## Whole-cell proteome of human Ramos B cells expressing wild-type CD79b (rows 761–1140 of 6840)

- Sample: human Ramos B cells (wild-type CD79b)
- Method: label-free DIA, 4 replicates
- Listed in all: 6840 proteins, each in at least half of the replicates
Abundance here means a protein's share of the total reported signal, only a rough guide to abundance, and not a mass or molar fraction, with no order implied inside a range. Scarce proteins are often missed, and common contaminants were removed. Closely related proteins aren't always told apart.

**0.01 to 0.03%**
- Actin-related protein 2/3 complex subunit 1A (A0A1W2PNV4)
- ABCF2
- ABI1
- ACAA2
- ACACA
- ACADVL
- ACOT13
- ACOT7
- ACP1
- ACY3
- ACYP1
- ADA
- ADI1
- ADK
- ADSS2
- AFG3L2
- AIFM1
- AKR7A2
- ALDH18A1
- ALDH2
- ALG5
- AMPD2
- ANXA7
- AP2S1
- AP3D1
- APOOL
- APRT
- AQR
- ARGLU1
- ARHGAP1
- ARHGAP4
- ARHGEF1
- ARPC5L
- ARPP19
- ATAD3B
- ATG3
- ATOX1
- ATP2A2
- ATP5ME
- ATP6V1B2
- AURKA
- cDNA FLJ60124, highly similar to Mitochondrial dicarboxylate carrier (B4DLN1)
- BAG2
- BANF1
- BCAT1
- BCKDHA
- BRI3BP
- BSG
- BUB3
- BUD23
- C1QBP
- CAB39
- CARM1
- CBFB
- CBS
- CBX3
- CCAR2
- CCDC47
- CD19
- CD2AP
- CD37
- CDK4
- CHD8
- CHMP4B
- CISD1
- CKS2
- CLIC4
- CLUH
- CMPK1
- CNP
- COA3
- COPB1
- COPS4
- COPS7B
- COX20
- COX5B
- COX6B1
- COX6C
- CPSF6
- CSDE1
- CSK
- CSNK2B
- CTSD
- CTSS
- CUL3
- CWC15
- CYBA
- CYFIP2
- DAGLB
- DBNL
- DCXR
- DDX1
- DDX21
- DDX46
- DEF6
- DFFA
- DLD
- DNA2
- DNAJA2
- DNAJB1
- DNAJB11
- DNAJC8
- DNAJC9
- DNM2
- DNPEP
- DNPH1
- DPP3
- EBP
- EHD1
- EIF1AX
- EIF2A
- EIF2B1
- EIF2B4
- EIF2D
- EIF3B
- EIF4G2
- EIF5
- ELP4
- ENAH
- ERO1A
- ESYT1
- ETFA
- EVL
- FAM91A1
- FAM98A
- FARSA
- FARSB
- FKBP1A
- FKBP5
- FLNB
- FMR1
- FRYL
- FTL
- G3BP2
- G6PD
- GALNT2
- GATD3
- GBE1
- GINS2
- GLOD4
- GLRX5
- GNAI2
- GNAS
- GNL2
- GNS
- GORASP2
- GRK2
- GTF2F1
- GTF2F2
- GTPBP4
- GTSF1
- H2AZ1/H2AZ2
- HBS1L
- HDLBP
- HLA-B
- HLA-DRA
- HMOX2
- HNRNPUL1
- HSD17B10
- HYPK
- IDH2
- IDH3G
- ILKAP
- IMPDH1
- INPP5D
- IRAG2
- KBTBD4
- KIF4A
- KIF5B
- KPNA4
- LARP1
- LETM1
- LIG3
- LONP1
- LRRC8A
- LSG1
- LSM14A
- LSS
- LYRM7
- MAGOHB/MAGOH
- MAN2B1
- MAP2K2
- MAP2K3
- MAP4
- MAPK1
- MAT2B
- MBNL1
- MCM5
- MCTS1
- ME2
- MEF2B
- METTL1
- MME
- MOB1B
- MRE11
- MRPL1
- MRPL46
- MRPS14
- MRPS18B
- MRPS26
- MRPS31
- MRPS34
- MRPS9
- MSH2
- MSH6
- MTA2
- MTCH2
- MTHFD2
- MTOR
- MYCBP2
- MYG1
- MYO1G
- NACA
- NAMPT
- NCAPD2
- NDUFAF4
- NDUFB10
- NDUFB5
- NDUFB6
- NELFB
- NIPSNAP1
- NMT1
- NNT
- NOB1
- NOLC1
- NOMO1
- NSUN2
- NT5C
- NUP50
- OCIAD1
- OGDH
- OPA1
- OXA1L
- PABPN1
- PAFAH1B1
- PAFAH1B3
- PALM2AKAP2
- PANK4
- PBK
- PCBP2
- PDCD10
- PDCD5
- PFDN4
- PFDN6
- PGAM5
- PGLS
- PGM3
- PGS1
- PHPT1
- PIN1
- PLGRKT
- PLPBP
- PLXNB2
- PM20D2
- PNN
- POU2AF1
- PPIH
- PPP1R14B
- PPP2R2A
- PREPL
- PRPF19
- PRPF3
- PRPS2
- PRPSAP2
- PRRC2A
- PSMB5
- PSMD13
- PSMD7
- PSMD8
- PSMG2
- PTPN11
- PTRH2
- PYCR1
- PYCR2
- PYGB
- RAB21
- RAB2A
- RAB33B
- RAB35
- RAD23A
- RAD23B
- RAPGEF6
- RB1
- RDH11
- RER1
- RNPEP
- RPIA
- RPL36A-HNRNPH2
- RPL37
- RPS27A
- RPS27L
- RPS28
- RPS6KA1
- RRM2
- RRP12
- RTF2
- RTRAF
- SAMHD1
- SCAMP1
- SCAMP2
- SDHAF3
- SDHB
- SEC23B
- SEC61A1
- SF3A3
- SF3B2
- SGTA
- SIGMAR1
- SLC25A32
- SLC2A1
- SLC2A5
- SMAP2
- SMARCC1
- SMC4
- SMS
- SNRNP200
- SNRPA1
- SNRPB
- SNRPB2
- SNRPD2
- SNX3
- SNX5
- SORD
- SPCS2
- SRP54
- SRRT
- SRSF10
- SRSF11
- SRSF5
- SSBP1
- SSRP1
- STAG2
- STAM
- STK4
- STRAP
- STRBP
- STT3A
- SUCLG1
- SUPT16H
- SUPT5H
- SWAP70
- TARS1
- TBCD
- TFB2M
- THOC2
- THOP1
- THUMPD1
- TIMM44
- TMED2
- TMED7
- TMED9
- TMPO
- TMX3
- TOMM40
- TOMM70
- TPD52L2
- TTLL12
- TXNDC12
- TXNL1
- TXNRD1
- UBA5
- UBA6
- UBE2D2
- UBFD1
- UBR4
- UBTF
- UCK2
- UGGT1
- UPF1
- USP5
- VAT1
- VPS35
- WAPL
- WBP2
- XPNPEP1
- YBX3
- YWHAH
- ZC3H11A
- ZC3H15
- ZNF207